sams-1 (Probable S-adenosylmethionine synthase 1) in Caenorhabditis elegans [O17680]

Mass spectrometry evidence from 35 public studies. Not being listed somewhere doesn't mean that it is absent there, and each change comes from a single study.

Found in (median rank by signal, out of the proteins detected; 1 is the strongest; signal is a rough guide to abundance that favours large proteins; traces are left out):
• larva	#42 of 3300 (1 study)
• L4 larva	#49 of 3800 (2 studies, 48 to 50)
• whole animal	#75 of 4300 (5 studies, 32 to 120)
• gravid adult	#81 of 3400 (1 study)
• whole organism	#92 of 4100 (6 studies, 46 to 180)
• young adult	#87 of 3000 (4 studies, 60 to 300)
• whole body	#110 of 3300 (10 studies, middle half 78 to 150)
• gonad	#120 of 2500 (1 study)
• adult worm	#110 of 2100 (1 study)
• intestine	#170 of 2100 (1 study)
• germline	#210 of 720 (1 study)
• whole body (Caenorhabditis elegans with Salmonella enterica)	#150 of 320 (1 study)
• dauer larva	#780 of 3100 (1 study)
• whole worm	#670 of 1400 (1 study)

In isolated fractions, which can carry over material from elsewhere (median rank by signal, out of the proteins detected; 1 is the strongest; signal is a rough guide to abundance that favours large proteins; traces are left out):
• whole animal, insoluble fraction	#48 of 3900 (1 study)
• whole-animal lysate, soluble fraction	#73 of 4000 (1 study)
• L4 larva, mitochondria	#160 of 5900 (1 study)
• whole animal, polysomes	#190 of 2900 (1 study)
• whole-animal lysate, insoluble fraction	#220 of 2700 (1 study)

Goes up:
• whole daf-2(e1370) mutant Caenorhabditis elegans larvae | L3 larvae (exiting dauer) vs dauer larvae | 33-fold (n=3)
• whole adult Caenorhabditis elegans worms fed E. coli HT115 | tif-1A RNAi vs control RNAi at adult day 12 | 1.9-fold (n=5)

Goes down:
• single whole adult Caenorhabditis elegans worms | adult day 10 vs adult day 1 | 4.8-fold (n=10)
• single whole adult Caenorhabditis elegans worms | adult day 5 vs adult day 1 | 1.9-fold (n=11)
• single whole adult Caenorhabditis elegans worms | adult day 10 vs adult day 5 | 2.6-fold (n=10)
• single whole aged Caenorhabditis elegans worms | mobility class C vs mobility class A | 1.7-fold (n=10)
• insoluble protein aggregates from Caenorhabditis elegans | day 6 vs day 0, wild type | 2.6-fold (n=3)
• whole Caenorhabditis elegans worms | ufd-3 mutant vs wild type | 1.8-fold (n=3)
• whole adult C. elegans worms | day 15 vs day 1 of adulthood, wild type | 2.8-fold (n=4)
• whole adult C. elegans worms | daf-2(e1370) vs wild type, both at day 15 of adulthood | 1.8-fold (n=4)
• whole adult Caenorhabditis elegans worms fed E. coli HT115 | ncl-1 RNAi vs control RNAi at adult day 2 | 2.2-fold (n=5)
• whole adult Caenorhabditis elegans worms fed E. coli HT115 | ncl-1 RNAi vs control RNAi at adult day 6 | 1.7-fold (n=5)
• whole adult Caenorhabditis elegans worms fed E. coli HT115 | ncl-1 RNAi vs control RNAi at adult day 12 | 1.9-fold (n=5)
• whole adult Caenorhabditis elegans worms fed E. coli HT115 | adult day 12 vs adult day 2, both control RNAi | 6.1-fold (n=5)
• whole 4-day-old adult Caenorhabditis elegans EG1285 unc-47p::GFP GABAergic reporter worms | 200 µg/mL silica nanoparticles vs water mock control | 1.9-fold (n=6)
• 1-day-old adult Caenorhabditis elegans sek-1 mutant worms | cisplatin (300 ug/ml, 6 h) vs untreated, in sek-1 mutants | 1.4-fold (n=4)

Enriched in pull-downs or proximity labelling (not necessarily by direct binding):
• immunoprecipitates from wild-type Caenorhabditis elegans at day 5 of adulthood | anti-Lys48-linked polyubiquitin IP vs anti-FLAG control IP | 4.1-fold (n=3)
• anti-GFP immunoprecipitates from extracts of Caenorhabditis elegans embryos | TEBP-2::GFP IP vs untagged N2 IP | 2.1-fold (n=4, technical repeats)
• antiserum co-immunoprecipitations from lysate of mixed-stage Caenorhabditis elegans worms | Hsp16.2 pull-down vs pre-immune serum control, at 20 °C | 4.6-fold (n=3)